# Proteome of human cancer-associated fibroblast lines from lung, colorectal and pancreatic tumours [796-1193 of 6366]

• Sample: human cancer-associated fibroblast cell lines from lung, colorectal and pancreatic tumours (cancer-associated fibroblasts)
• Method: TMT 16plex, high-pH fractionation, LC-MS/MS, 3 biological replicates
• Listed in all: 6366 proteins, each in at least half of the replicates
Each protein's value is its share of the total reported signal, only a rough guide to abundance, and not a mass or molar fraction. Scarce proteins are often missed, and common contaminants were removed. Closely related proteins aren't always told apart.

| rank | gene | description | abundance (%) |
| --- | --- | --- | --- |
| 796 | PGRMC1 | Membrane-associated progesterone receptor component 1 | 0.029 |
| 797 | SERBP1 | SERPINE1 mRNA-binding protein 1 | 0.029 |
| 798 | TCOF1 | Treacle protein | 0.029 |
| 799 | SNTB2 | Beta-2-syntrophin | 0.028 |
| 800 | PDXDC1 | Pyridoxal-dependent decarboxylase domain-containing protein 1 | 0.028 |
| 801 | CNP | 2',3'-cyclic-nucleotide 3'-phosphodiesterase | 0.028 |
| 802 | WASHC5 | WASH complex subunit 5 | 0.028 |
| 803 | CDC42BPB | Serine/threonine-protein kinase MRCK beta | 0.028 |
| 804 | UBA2 | SUMO-activating enzyme subunit 2 | 0.028 |
| 805 | PTK7 | Inactive tyrosine-protein kinase 7 | 0.028 |
| 806 | MMP14 | Matrix metalloproteinase-14 | 0.028 |
| 807 | SSBP1 | Single-stranded DNA-binding protein, mitochondrial | 0.028 |
| 808 | CYB5A | Cytochrome b5 | 0.028 |
| 809 | RAB14 | Ras-related protein Rab-14 | 0.028 |
| 810 | APEH | Acylamino-acid-releasing enzyme | 0.028 |
| 811 | ESD | S-formylglutathione hydrolase | 0.028 |
| 812 | HSPA13 | Heat shock 70 kDa protein 13 | 0.028 |
| 813 | PPFIBP1 | Liprin-beta-1 | 0.028 |
| 814 | STAM | Signal transducing adapter molecule 1 | 0.028 |
| 815 | CCDC47 | PAT complex subunit CCDC47 | 0.028 |
| 816 | RAB3GAP2 | Rab3 GTPase-activating protein non-catalytic subunit | 0.028 |
| 817 | ACAT1 | Acetyl-CoA acetyltransferase, mitochondrial | 0.028 |
| 818 | PSMA7 | Proteasome subunit alpha type-7 | 0.028 |
| 819 | IPO7 | Importin-7 | 0.028 |
| 820 | EIF3D | Eukaryotic translation initiation factor 3 subunit D | 0.028 |
| 821 | AFG3L2 | Mitochondrial inner membrane m-AAA protease component AFG3L2 | 0.028 |
| 822 | SRRM2 | Serine/arginine repetitive matrix protein 2 | 0.028 |
| 823 | UTP20 | Small subunit processome component 20 homolog | 0.028 |
| 824 | RPL30 | Large ribosomal subunit protein eL30 | 0.028 |
| 825 | P3H2 | Prolyl 3-hydroxylase 2 | 0.028 |
| 826 | HSD17B10 | 3-hydroxyacyl-CoA dehydrogenase type-2 | 0.028 |
| 827 | ARHGEF2 | Rho guanine nucleotide exchange factor 2 | 0.028 |
| 828 | CLIP2 | CAP-Gly domain-containing linker protein 2 | 0.028 |
| 829 | CUL2 | Cullin-2 | 0.028 |
| 830 | SRP68 | Signal recognition particle subunit SRP68 | 0.028 |
| 831 | UBTF | Nucleolar transcription factor 1 | 0.028 |
| 832 | CNPY2 | Protein canopy homolog 2 | 0.028 |
| 833 | VASP | Vasodilator-stimulated phosphoprotein | 0.028 |
| 834 | PABPC1 | Polyadenylate-binding protein 1 | 0.028 |
| 835 | ITGA2 | Integrin alpha-2 | 0.028 |
| 836 | FAM120A | Constitutive coactivator of PPAR-gamma-like protein 1 | 0.028 |
| 837 | IQGAP3 | Ras GTPase-activating-like protein IQGAP3 | 0.027 |
| 838 | PRDX4 | Peroxiredoxin-4 | 0.027 |
| 839 | FLOT1 | Flotillin-1 | 0.027 |
| 840 | EGFR | Epidermal growth factor receptor | 0.027 |
| 841 | STARD5 | StAR-related lipid transfer protein 5 | 0.027 |
| 842 | AK5 | Adenylate kinase isoenzyme 5 | 0.027 |
| 843 | DYNLL1 | Dynein light chain 1, cytoplasmic | 0.027 |
| 844 | ROCK2 | Rho-associated protein kinase 2 | 0.027 |
| 845 | TMED2 | Transmembrane emp24 domain-containing protein 2 | 0.027 |
| 846 | MTDH | Protein LYRIC | 0.027 |
| 847 | NBAS | NBAS subunit of NRZ tethering complex | 0.027 |
| 848 | RAB23 | Ras-related protein Rab-23 | 0.027 |
| 849 | MOV10 | Helicase MOV-10 | 0.027 |
| 850 | EIF2S1 | Eukaryotic translation initiation factor 2 subunit 1 | 0.027 |
| 851 | SEC13 | Protein SEC13 homolog | 0.027 |
| 852 | POR | NADPH--cytochrome P450 reductase | 0.027 |
| 853 | VPS13C | Intermembrane lipid transfer protein VPS13C | 0.027 |
| 854 | SRP72 | Signal recognition particle subunit SRP72 | 0.027 |
| 855 | SDHA | Succinate dehydrogenase [ubiquinone] flavoprotein subunit, mitochondrial | 0.027 |
| 856 | MCM3 | DNA replication licensing factor MCM3 | 0.027 |
| 857 | BCAT1 | Branched-chain-amino-acid aminotransferase, cytosolic | 0.027 |
| 858 | MAN2B1 | Lysosomal alpha-mannosidase | 0.027 |
| 859 | CEMIP | Cell migration-inducing and hyaluronan-binding protein | 0.027 |
| 860 | FLNA | Filamin-A | 0.027 |
| 861 | EIF3F | Eukaryotic translation initiation factor 3 subunit F | 0.027 |
| 862 | PSME3 | Proteasome activator complex subunit 3 | 0.026 |
| 863 | ARPC1B | Actin-related protein 2/3 complex subunit 1B | 0.026 |
| 864 | NDUFS3 | NADH dehydrogenase [ubiquinone] iron-sulfur protein 3, mitochondrial | 0.026 |
| 865 | ATXN10 | Ataxin-10 | 0.026 |
| 866 | MCM4 | DNA replication licensing factor MCM4 | 0.026 |
| 867 | MYH11 | Myosin-11 | 0.026 |
| 868 | FUS | RNA-binding protein FUS | 0.026 |
| 869 | SNRPG | Small nuclear ribonucleoprotein G | 0.026 |
| 870 | HGS | Hepatocyte growth factor-regulated tyrosine kinase substrate | 0.026 |
| 871 | MACROH2A1 | Core histone macro-H2A.1 | 0.026 |
| 872 | PFAS | Phosphoribosylformylglycinamidine synthase | 0.026 |
| 873 | GOT2 | Aspartate aminotransferase, mitochondrial | 0.026 |
| 874 | DDX42 | ATP-dependent RNA helicase DDX42 | 0.026 |
| 875 | HNRNPD | Heterogeneous nuclear ribonucleoprotein D0 | 0.026 |
| 876 | SACM1L | Phosphatidylinositol-3-phosphatase SAC1 | 0.026 |
| 877 | CUL4B | Cullin-4B | 0.026 |
| 878 | DNM2 | Dynamin-2 | 0.026 |
| 879 | UQCRC1 | Cytochrome b-c1 complex subunit 1, mitochondrial | 0.026 |
| 880 | RAD23B | UV excision repair protein RAD23 homolog B | 0.026 |
| 881 | EMC1 | ER membrane protein complex subunit 1 | 0.026 |
| 882 | SH3KBP1 | SH3 domain-containing kinase-binding protein 1 | 0.026 |
| 883 | PGLS | 6-phosphogluconolactonase | 0.026 |
| 884 | PSMD12 | 26S proteasome non-ATPase regulatory subunit 12 | 0.026 |
| 885 | NDUFA9 | NADH dehydrogenase [ubiquinone] 1 alpha subcomplex subunit 9, mitochondrial | 0.026 |
| 886 | NIBAN1 | Protein Niban 1 | 0.026 |
| 887 | KANK2 | KN motif and ankyrin repeat domain-containing protein 2 | 0.026 |
| 888 | EDC4 | Enhancer of mRNA-decapping protein 4 | 0.026 |
| 889 | NAPG | Gamma-soluble NSF attachment protein | 0.026 |
| 890 | IGF2BP3 | Insulin-like growth factor 2 mRNA-binding protein 3 | 0.026 |
| 891 | PLAA | Phospholipase A-2-activating protein | 0.026 |
| 892 | RSL1D1 | Ribosomal L1 domain-containing protein 1 | 0.026 |
| 893 | POFUT2 | GDP-fucose protein O-fucosyltransferase 2 | 0.026 |
| 894 | RPL27 | Large ribosomal subunit protein eL27 | 0.026 |
| 895 | SAE1 | SUMO-activating enzyme subunit 1 | 0.026 |
| 896 | EIF4B | Eukaryotic translation initiation factor 4B | 0.026 |
| 897 | CAT | Catalase | 0.026 |
| 898 | MSH2 | DNA mismatch repair protein Msh2 | 0.026 |
| 899 | TPD52L2 | Tumor protein D54 | 0.026 |
| 900 | TRAP1 | Heat shock protein 75 kDa, mitochondrial | 0.026 |
| 901 | CKB | Creatine kinase B-type | 0.026 |
| 902 | SF3A3 | Splicing factor 3A subunit 3 | 0.026 |
| 903 | GOT1 | Aspartate aminotransferase, cytoplasmic | 0.025 |
| 904 | SYMPK | Symplekin | 0.025 |
| 905 | GLOD4 | Glyoxalase domain-containing protein 4 | 0.025 |
| 906 | EXOC4 | Exocyst complex component 4 | 0.025 |
| 907 | RPS16 | Small ribosomal subunit protein uS9 | 0.025 |
| 908 | ACSL4 | Long-chain-fatty-acid--CoA ligase 4 | 0.025 |
| 909 | APEX1 | DNA repair nuclease/redox regulator APEX1 | 0.025 |
| 910 | ARPC4 | Actin-related protein 2/3 complex subunit 4 | 0.025 |
| 911 | SEC16A | Protein transport protein Sec16A | 0.025 |
| 912 | PSMA5 | Proteasome subunit alpha type-5 | 0.025 |
| 913 | HNRNPH3 | Heterogeneous nuclear ribonucleoprotein H3 | 0.025 |
| 914 | FKBP4 | Peptidyl-prolyl cis-trans isomerase FKBP4 | 0.025 |
| 915 | BLVRA | Biliverdin reductase A | 0.025 |
| 916 | PC | Pyruvate carboxylase, mitochondrial | 0.025 |
| 917 | EPHX1 | Epoxide hydrolase 1 | 0.025 |
| 918 | TP53BP1 | TP53-binding protein 1 | 0.025 |
| 919 | DHX29 | ATP-dependent RNA helicase DHX29 | 0.025 |
| 920 | SPAG9 | C-Jun-amino-terminal kinase-interacting protein 4 | 0.025 |
| 921 | TXLNA | Alpha-taxilin | 0.025 |
| 922 | ACAT2 | Acetyl-CoA acetyltransferase, cytosolic | 0.025 |
| 923 | CPD | Carboxypeptidase D | 0.025 |
| 924 | SNRNP70 | U1 small nuclear ribonucleoprotein 70 kDa | 0.025 |
| 925 | ARHGDIA | Rho GDP-dissociation inhibitor 1 | 0.025 |
| 926 | RRP12 | RRP12-like protein | 0.025 |
| 927 | SEPTIN11 | Septin-11 | 0.025 |
| 928 | GBA1 | Lysosomal acid glucosylceramidase | 0.025 |
| 929 | SRM | Spermidine synthase | 0.025 |
| 930 | EIF3G | Eukaryotic translation initiation factor 3 subunit G | 0.025 |
| 931 | TRIM25 | E3 ubiquitin/ISG15 ligase TRIM25 | 0.025 |
| 932 | NDUFV1 | NADH dehydrogenase [ubiquinone] flavoprotein 1, mitochondrial | 0.025 |
| 933 | TIMM44 | Mitochondrial import inner membrane translocase subunit TIM44 | 0.025 |
| 934 | SERPINE1 | Plasminogen activator inhibitor 1 | 0.025 |
| 935 | RAB18 | Ras-related protein Rab-18 | 0.025 |
| 936 | YAP1 | Transcriptional coactivator YAP1 | 0.025 |
| 937 | PRRC1 | Protein PRRC1 | 0.025 |
| 938 | REXO2 | Oligoribonuclease, mitochondrial | 0.025 |
| 939 | DNAJC3 | DnaJ homolog subfamily C member 3 | 0.025 |
| 940 | CCDC50 | Coiled-coil domain-containing protein 50 | 0.025 |
| 941 | CRK | Adapter molecule crk | 0.025 |
| 942 | COX5A | Cytochrome c oxidase subunit 5A, mitochondrial | 0.025 |
| 943 | OTUB1 | Ubiquitin thioesterase OTUB1 | 0.025 |
| 944 | XRN2 | 5'-3' exoribonuclease 2 | 0.025 |
| 945 | AGFG1 | Arf-GAP domain and FG repeat-containing protein 1 | 0.024 |
| 946 | PEPD | Xaa-Pro dipeptidase | 0.024 |
| 947 | SUGT1 | Protein SGT1 homolog | 0.024 |
| 948 | DDX23 | Probable ATP-dependent RNA helicase DDX23 | 0.024 |
| 949 | VAT1 | Synaptic vesicle membrane protein VAT-1 homolog | 0.024 |
| 950 | LAMA4 | Laminin subunit alpha-4 | 0.024 |
| 951 | LSS | Lanosterol synthase | 0.024 |
| 952 | TBC1D15 | TBC1 domain family member 15 | 0.024 |
| 953 | PSAP | Prosaposin | 0.024 |
| 954 | PTPA | Serine/threonine-protein phosphatase 2A activator | 0.024 |
| 955 | YME1L1 | ATP-dependent zinc metalloprotease YME1L1 | 0.024 |
| 956 | FKBP7 | Peptidyl-prolyl cis-trans isomerase FKBP7 | 0.024 |
| 957 | CARHSP1 | Calcium-regulated heat-stable protein 1 | 0.024 |
| 958 | ATP5PB | ATP synthase peripheral stalk subunit b, mitochondrial | 0.024 |
| 959 | EIF5A | Eukaryotic translation initiation factor 5A-1 | 0.024 |
| 960 | TBL2 | Transducin beta-like protein 2 | 0.024 |
| 961 | P3H4 | Endoplasmic reticulum protein SC65 | 0.024 |
| 962 | ARFGAP3 | ADP-ribosylation factor GTPase-activating protein 3 | 0.024 |
| 963 | PTGR1 | Prostaglandin reductase 1 | 0.024 |
| 964 | HSDL2 | Hydroxysteroid dehydrogenase-like protein 2 | 0.024 |
| 965 | EIF4G3 | Eukaryotic translation initiation factor 4 gamma 3 | 0.024 |
| 966 | CCAR2 | Cell cycle and apoptosis regulator protein 2 | 0.024 |
| 967 | DOCK5 | Dedicator of cytokinesis protein 5 | 0.024 |
| 968 | PTPN23 | Tyrosine-protein phosphatase non-receptor type 23 | 0.024 |
| 969 | FXR1 | RNA-binding protein FXR1 | 0.024 |
| 970 | DRG2 | Developmentally-regulated GTP-binding protein 2 | 0.024 |
| 971 | BTF3 | Transcription factor BTF3 | 0.024 |
| 972 | STUB1 | E3 ubiquitin-protein ligase CHIP | 0.024 |
| 973 | ATP2B4 | Plasma membrane calcium-transporting ATPase 4 | 0.024 |
| 974 | AP1M1 | AP-1 complex subunit mu-1 | 0.024 |
| 975 | ALDH7A1 | Alpha-aminoadipic semialdehyde dehydrogenase | 0.024 |
| 976 | ERO1A | ERO1-like protein alpha | 0.024 |
| 977 | RAB3GAP1 | Rab3 GTPase-activating protein catalytic subunit | 0.024 |
| 978 | RUVBL2 | RuvB-like 2 | 0.024 |
| 979 | SUPT5H | Transcription elongation factor SPT5 | 0.024 |
| 980 | VPS11 | Vacuolar protein sorting-associated protein 11 homolog | 0.024 |
| 981 | ALDH9A1 | 4-trimethylaminobutyraldehyde dehydrogenase | 0.024 |
| 982 | CBX5 | Chromobox protein homolog 5 | 0.024 |
| 983 | DDOST | Dolichyl-diphosphooligosaccharide--protein glycosyltransferase 48 kDa subunit | 0.024 |
| 984 | LRPAP1 | Alpha-2-macroglobulin receptor-associated protein | 0.024 |
| 985 | RPL13 | Large ribosomal subunit protein eL13 | 0.024 |
| 986 | ATG7 | Ubiquitin-like modifier-activating enzyme ATG7 | 0.024 |
| 987 | NUP54 | Nucleoporin p54 | 0.024 |
| 988 | BCLAF1 | Bcl-2-associated transcription factor 1 | 0.023 |
| 989 | FKBP2 | Peptidyl-prolyl cis-trans isomerase FKBP2 | 0.023 |
| 990 | GSS | Glutathione synthetase | 0.023 |
| 991 | FKBP11 | Peptidyl-prolyl cis-trans isomerase FKBP11 | 0.023 |
| 992 | NAP1L4 | Nucleosome assembly protein 1-like 4 | 0.023 |
| 993 | PTPN12 | Tyrosine-protein phosphatase non-receptor type 12 | 0.023 |
| 994 | PPFIA1 | Liprin-alpha-1 | 0.023 |
| 995 | PSMD6 | 26S proteasome non-ATPase regulatory subunit 6 | 0.023 |
| 996 | PRPF3 | U4/U6 small nuclear ribonucleoprotein Prp3 | 0.023 |
| 997 | ETF1 | Eukaryotic peptide chain release factor subunit 1 | 0.023 |
| 998 | PSMB2 | Proteasome subunit beta type-2 | 0.023 |
| 999 | MDN1 | Midasin | 0.023 |
| 1000 | GEMIN5 | Gem-associated protein 5 | 0.023 |
| 1001 | COTL1 | Coactosin-like protein | 0.023 |
| 1002 | ARHGEF1 | Rho guanine nucleotide exchange factor 1 | 0.023 |
| 1003 | TLN2 | Talin-2 | 0.023 |
| 1004 | HIP1 | Huntingtin-interacting protein 1 | 0.023 |
| 1005 | DYNC1LI1 | Cytoplasmic dynein 1 light intermediate chain 1 | 0.023 |
| 1006 | S100A13 | Protein S100-A13 | 0.023 |
| 1007 | SBDS | Ribosome maturation protein SBDS | 0.023 |
| 1008 | PMM2 | Phosphomannomutase 2 | 0.023 |
| 1009 | GSTK1 | Glutathione S-transferase kappa 1 | 0.023 |
| 1010 | RAB3B | Ras-related protein Rab-3B | 0.023 |
| 1011 | SCCPDH | Saccharopine dehydrogenase-like oxidoreductase | 0.023 |
| 1012 | DNAJC7 | DnaJ homolog subfamily C member 7 | 0.023 |
| 1013 | CSPG4 | Chondroitin sulfate proteoglycan 4 | 0.023 |
| 1014 | ITGA1 | Integrin alpha-1 | 0.023 |
| 1015 | NDUFS2 | NADH dehydrogenase [ubiquinone] iron-sulfur protein 2, mitochondrial | 0.023 |
| 1016 | CSRP1 | Cysteine and glycine-rich protein 1 | 0.023 |
| 1017 | SEC24C | Protein transport protein Sec24C | 0.023 |
| 1018 | AMPD2 | AMP deaminase 2 | 0.023 |
| 1019 | CTSA | Lysosomal protective protein | 0.023 |
| 1020 | SYNPO | Synaptopodin | 0.023 |
| 1021 | ACTR1A | Alpha-centractin | 0.023 |
| 1022 | APMAP | Adipocyte plasma membrane-associated protein | 0.023 |
| 1023 | GSPT1 | Eukaryotic peptide chain release factor GTP-binding subunit ERF3A | 0.023 |
| 1024 | PRPF6 | Pre-mRNA-processing factor 6 | 0.023 |
| 1025 | CUL5 | Cullin-5 | 0.023 |
| 1026 | ATP5PO | ATP synthase peripheral stalk subunit OSCP, mitochondrial | 0.023 |
| 1027 | GFM1 | Elongation factor G, mitochondrial | 0.023 |
| 1028 | CD2AP | CD2-associated protein | 0.023 |
| 1029 | RBM12 | RNA-binding protein 12 | 0.023 |
| 1030 | AGPS | Alkyldihydroxyacetonephosphate synthase, peroxisomal | 0.023 |
| 1031 | CAB39 | Calcium-binding protein 39 | 0.023 |
| 1032 | ACOT7 | Cytosolic acyl coenzyme A thioester hydrolase | 0.023 |
| 1033 | ARPC5 | Actin-related protein 2/3 complex subunit 5 | 0.022 |
| 1034 | SCPEP1 | Retinoid-inducible serine carboxypeptidase | 0.022 |
| 1035 | RMDN1 | Regulator of microtubule dynamics protein 1 | 0.022 |
| 1036 | CDC5L | Cell division cycle 5-like protein | 0.022 |
| 1037 | HEXA | Beta-hexosaminidase subunit alpha | 0.022 |
| 1038 | GSR | Glutathione reductase, mitochondrial | 0.022 |
| 1039 | ARMT1 | Damage-control phosphatase ARMT1 | 0.022 |
| 1040 | RIC8A | Chaperone Ric-8A | 0.022 |
| 1041 | SSRP1 | FACT complex subunit SSRP1 | 0.022 |
| 1042 | ACSL3 | Fatty acid CoA ligase Acsl3 | 0.022 |
| 1043 | PACS1 | Phosphofurin acidic cluster sorting protein 1 | 0.022 |
| 1044 | PRKAR1A | cAMP-dependent protein kinase type I-alpha regulatory subunit | 0.022 |
| 1045 | DDX6 | Probable ATP-dependent RNA helicase DDX6 | 0.022 |
| 1046 | ATP6V1E1 | V-type proton ATPase subunit E 1 | 0.022 |
| 1047 | DNAJC10 | DnaJ homolog subfamily C member 10 | 0.022 |
| 1048 | TBCA | Tubulin-specific chaperone A | 0.022 |
| 1049 | GSTM3 | Glutathione S-transferase Mu 3 | 0.022 |
| 1050 | NAV1 | Neuron navigator 1 | 0.022 |
| 1051 | FUBP1 | Far upstream element-binding protein 1 | 0.022 |
| 1052 | AK1 | Adenylate kinase isoenzyme 1 | 0.022 |
| 1053 | NACA | Nascent polypeptide-associated complex subunit alpha | 0.022 |
| 1054 | NCLN | BOS complex subunit NCLN | 0.022 |
| 1055 | PPME1 | Protein phosphatase methylesterase 1 | 0.022 |
| 1056 | CLTA | Clathrin light chain A | 0.022 |
| 1057 | EPN1 | Epsin-1 | 0.022 |
| 1058 | RAB1A | Ras-related protein Rab-1A | 0.022 |
| 1059 | DDX3X | ATP-dependent RNA helicase DDX3X | 0.022 |
| 1060 | NOC2L | Nucleolar complex protein 2 homolog | 0.022 |
| 1061 | CIRBP | Cold-inducible RNA-binding protein | 0.022 |
| 1062 | HAUS5 | HAUS augmin-like complex subunit 5 | 0.022 |
| 1063 | DTYMK | Thymidylate kinase | 0.022 |
| 1064 | PFKM | ATP-dependent 6-phosphofructokinase, muscle type | 0.022 |
| 1065 | STAT3 | Signal transducer and activator of transcription 3 | 0.022 |
| 1066 | DNAJC8 | DnaJ homolog subfamily C member 8 | 0.022 |
| 1067 | TRIM21 | E3 ubiquitin-protein ligase TRIM21 | 0.022 |
| 1068 | BIRC6 | Dual E2 ubiquitin-conjugating enzyme/E3 ubiquitin-protein ligase BIRC6 | 0.022 |
| 1069 | FIS1 | Mitochondrial fission 1 protein | 0.022 |
| 1070 | RPL18 | Large ribosomal subunit protein eL18 | 0.022 |
| 1071 | CHD4 | Chromodomain-helicase-DNA-binding protein 4 | 0.022 |
| 1072 | LAMB2 | Laminin subunit beta-2 | 0.022 |
| 1073 | ABCC4 | ATP-binding cassette sub-family C member 4 | 0.022 |
| 1074 | YWHAG | 14-3-3 protein gamma | 0.022 |
| 1075 | TSG101 | Tumor susceptibility gene 101 protein | 0.022 |
| 1076 | PSMD7 | 26S proteasome non-ATPase regulatory subunit 7 | 0.022 |
| 1077 | MCM6 | DNA replication licensing factor MCM6 | 0.022 |
| 1078 | ARHGAP18 | Rho GTPase-activating protein 18 | 0.022 |
| 1079 | ERLEC1 | Endoplasmic reticulum lectin 1 | 0.022 |
| 1080 | RPLP1 | Large ribosomal subunit protein P1 | 0.022 |
| 1081 | CPPED1 | Serine/threonine-protein phosphatase CPPED1 | 0.022 |
| 1082 | ADH1B | All-trans-retinol dehydrogenase [NAD(+)] ADH1B | 0.022 |
| 1083 | ATP5F1C | ATP synthase F(1) complex subunit gamma, mitochondrial | 0.022 |
| 1084 | RPL31 | Large ribosomal subunit protein eL31 | 0.022 |
| 1085 | PSMD8 | 26S proteasome non-ATPase regulatory subunit 8 | 0.022 |
| 1086 | NLN | Neurolysin, mitochondrial | 0.022 |
| 1087 | UAP1 | UDP-N-acetylhexosamine pyrophosphorylase | 0.022 |
| 1088 | UBA3 | NEDD8-activating enzyme E1 catalytic subunit | 0.022 |
| 1089 | SPATS2L | SPATS2-like protein | 0.022 |
| 1090 | PCBP2 | Poly(rC)-binding protein 2 | 0.022 |
| 1091 | PSMB6 | Proteasome subunit beta type-6 | 0.022 |
| 1092 | POFUT1 | GDP-fucose protein O-fucosyltransferase 1 | 0.021 |
| 1093 | CES1 | Liver carboxylesterase 1 | 0.021 |
| 1094 | GNAI2 | Guanine nucleotide-binding protein G(i) subunit alpha-2 | 0.021 |
| 1095 | RBM39 | RNA-binding protein 39 | 0.021 |
| 1096 | DNAJC9 | DnaJ homolog subfamily C member 9 | 0.021 |
| 1097 | POLR2B | DNA-directed RNA polymerase II subunit RPB2 | 0.021 |
| 1098 | ISOC1 | Isochorismatase domain-containing protein 1 | 0.021 |
| 1099 | POLR1A | DNA-directed RNA polymerase I subunit RPA1 | 0.021 |
| 1100 | GRSF1 | G-rich sequence factor 1 | 0.021 |
| 1101 | IPO4 | Importin-4 | 0.021 |
| 1102 | SAR1A | Small COPII coat GTPase SAR1A | 0.021 |
| 1103 | STAM2 | Signal transducing adapter molecule 2 | 0.021 |
| 1104 | NDRG1 | Protein NDRG1 | 0.021 |
| 1105 | PRMT5 | Protein arginine N-methyltransferase 5 | 0.021 |
| 1106 | NDUFA10 | NADH dehydrogenase [ubiquinone] 1 alpha subcomplex subunit 10, mitochondrial | 0.021 |
| 1107 | PRAF2 | PRA1 family protein 2 | 0.021 |
| 1108 | CLINT1 | Clathrin interactor 1 | 0.021 |
| 1109 | ELOC | Elongin-C | 0.021 |
| 1110 | YLPM1 | YLP motif-containing protein 1 | 0.021 |
| 1111 | PTPN1 | Tyrosine-protein phosphatase non-receptor type 1 | 0.021 |
| 1112 | ANXA7 | Annexin A7 | 0.021 |
| 1113 | CRYZ | Quinone oxidoreductase | 0.021 |
| 1114 | DIS3 | Exosome complex exonuclease RRP44 | 0.021 |
| 1115 | MSH6 | DNA mismatch repair protein Msh6 | 0.021 |
| 1116 | TES | Testin | 0.021 |
| 1117 | PTPN11 | Tyrosine-protein phosphatase non-receptor type 11 | 0.021 |
| 1118 | AIFM1 | Apoptosis-inducing factor 1, mitochondrial | 0.021 |
| 1119 | RECQL | ATP-dependent DNA helicase Q1 | 0.021 |
| 1120 | POP1 | Ribonucleases P/MRP protein subunit POP1 | 0.021 |
| 1121 | ABCF1 | ATP-binding cassette sub-family F member 1 | 0.021 |
| 1122 | ATP2C1 | Calcium-transporting ATPase type 2C member 1 | 0.021 |
| 1123 | DBI | Acyl-CoA-binding protein | 0.021 |
| 1124 | EIF4E | Eukaryotic translation initiation factor 4E | 0.021 |
| 1125 | REEP5 | Receptor expression-enhancing protein 5 | 0.021 |
| 1126 | CAP2 | Adenylyl cyclase-associated protein 2 | 0.021 |
| 1127 | HNRNPA0 | Heterogeneous nuclear ribonucleoprotein A0 | 0.021 |
| 1128 | SKP1 | S-phase kinase-associated protein 1 | 0.021 |
| 1129 | EIF2S3 | Eukaryotic translation initiation factor 2 subunit 3 | 0.021 |
| 1130 | NUP214 | Nuclear pore complex protein Nup214 | 0.021 |
| 1131 | LRBA | Lipopolysaccharide-responsive and beige-like anchor protein | 0.021 |
| 1132 | DECR1 | 2,4-dienoyl-CoA reductase [(3E)-enoyl-CoA-producing], mitochondrial | 0.021 |
| 1133 | RPS24 | Small ribosomal subunit protein eS24 | 0.021 |
| 1134 | OSBP | Oxysterol-binding protein 1 | 0.021 |
| 1135 | ANKLE2 | Ankyrin repeat and LEM domain-containing protein 2 | 0.021 |
| 1136 | LIG3 | DNA ligase 3 | 0.021 |
| 1137 | CEMIP2 | Cell surface hyaluronidase CEMIP2 | 0.021 |
| 1138 | CRIP2 | Cysteine-rich protein 2 | 0.021 |
| 1139 | BICD2 | Protein bicaudal D homolog 2 | 0.021 |
| 1140 | RPAP3 | RNA polymerase II-associated protein 3 | 0.021 |
| 1141 | ATP2B1 | Plasma membrane calcium-transporting ATPase 1 | 0.021 |
| 1142 | EIF2B3 | Translation initiation factor eIF2B subunit gamma | 0.021 |
| 1143 | SNRPA1 | U2 small nuclear ribonucleoprotein A' | 0.021 |
| 1144 | TBC1D2 | TBC1 domain family member 2A | 0.021 |
| 1145 | RPS8 | Small ribosomal subunit protein eS8 | 0.02 |
| 1146 | DLAT | Dihydrolipoyllysine-residue acetyltransferase component of pyruvate dehydrogenase complex, mitochondrial | 0.02 |
| 1147 | RMDN2 | Regulator of microtubule dynamics protein 2 | 0.02 |
| 1148 | ARL3 | ADP-ribosylation factor-like protein 3 | 0.02 |
| 1149 | NDUFV2 | NADH dehydrogenase [ubiquinone] flavoprotein 2, mitochondrial | 0.02 |
| 1150 | CAVIN3 | Caveolae-associated protein 3 | 0.02 |
| 1151 | CAPZA1 | F-actin-capping protein subunit alpha-1 | 0.02 |
| 1152 | PXN | Paxillin | 0.02 |
| 1153 | SH3BGRL | Adapter SH3BGRL | 0.02 |
| 1154 | LYPLA2 | Acyl-protein thioesterase 2 | 0.02 |
| 1155 | FARSA | Phenylalanine--tRNA ligase alpha subunit | 0.02 |
| 1156 | FRYL | Protein furry homolog-like | 0.02 |
| 1157 | PDIA5 | Protein disulfide-isomerase A5 | 0.02 |
| 1158 | ALDH1B1 | Aldehyde dehydrogenase X, mitochondrial | 0.02 |
| 1159 | CPT2 | Carnitine O-palmitoyltransferase 2, mitochondrial | 0.02 |
| 1160 | FKBP14 | Peptidyl-prolyl cis-trans isomerase FKBP14 | 0.02 |
| 1161 | SNX9 | Sorting nexin-9 | 0.02 |
| 1162 | CUL1 | Cullin-1 | 0.02 |
| 1163 | CD59 | CD59 glycoprotein | 0.02 |
| 1164 | FUBP3 | Far upstream element-binding protein 3 | 0.02 |
| 1165 | TRAPPC8 | Trafficking protein particle complex subunit 8 | 0.02 |
| 1166 | RCN2 | Reticulocalbin-2 | 0.02 |
| 1167 | FAM3C | Protein FAM3C | 0.02 |
| 1168 | EIF3M | Eukaryotic translation initiation factor 3 subunit M | 0.02 |
| 1169 | EIF4A3 | Eukaryotic initiation factor 4A-III | 0.02 |
| 1170 | TCERG1 | Transcription elongation regulator 1 | 0.02 |
| 1171 | MT-CO2 | Cytochrome c oxidase subunit 2 | 0.02 |
| 1172 | PNN | Pinin | 0.02 |
| 1173 | EHD4 | EH domain-containing protein 4 | 0.02 |
| 1174 | H6PD | GDH/6PGL endoplasmic bifunctional protein | 0.02 |
| 1175 | MTR | Methionine synthase | 0.02 |
| 1176 | NMT1 | Glycylpeptide N-tetradecanoyltransferase 1 | 0.02 |
| 1177 | NAPA | Alpha-soluble NSF attachment protein | 0.02 |
| 1178 | G3BP2 | Ras GTPase-activating protein-binding protein 2 | 0.02 |
| 1179 | ASAH1 | Acid ceramidase | 0.02 |
| 1180 | FYCO1 | FYVE and coiled-coil domain-containing protein 1 | 0.02 |
| 1181 | NUP155 | Nuclear pore complex protein Nup155 | 0.02 |
| 1182 | NDUFA2 | NADH dehydrogenase [ubiquinone] 1 alpha subcomplex subunit 2 | 0.02 |
| 1183 | ANXA4 | Annexin A4 | 0.02 |
| 1184 | MXRA8 | Matrix remodeling-associated protein 8 | 0.02 |
| 1185 | RBMX | RNA-binding motif protein, X chromosome | 0.02 |
| 1186 | UTP14A | U3 small nucleolar RNA-associated protein 14 homolog A | 0.02 |
| 1187 | BSG | Basigin | 0.02 |
| 1188 | RAB5C | Ras-related protein Rab-5C | 0.02 |
| 1189 | COX4I1 | Cytochrome c oxidase subunit 4 isoform 1, mitochondrial | 0.02 |
| 1190 | TMEM192 | Transmembrane protein 192 | 0.02 |
| 1191 | CSNK2A1 | Casein kinase II subunit alpha | 0.02 |
| 1192 | FAH | Fumarylacetoacetase | 0.02 |
| 1193 | MAPK1 | Mitogen-activated protein kinase 1 | 0.02 |